## Oryza sativa Os11g0244800 – PHD finger protein ALFIN-LIKE 8

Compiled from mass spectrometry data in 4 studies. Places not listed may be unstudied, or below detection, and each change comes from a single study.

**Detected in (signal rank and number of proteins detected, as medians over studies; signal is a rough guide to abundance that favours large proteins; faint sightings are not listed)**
  leaf (Oryza sativa with Magnaporthe oryzae): no. 410 of 2300 (1 study)
  leaf: no. 1600 of 6800 (4 studies, 450 to 4300)
  seed: no. 3800 of 6000 (1 study)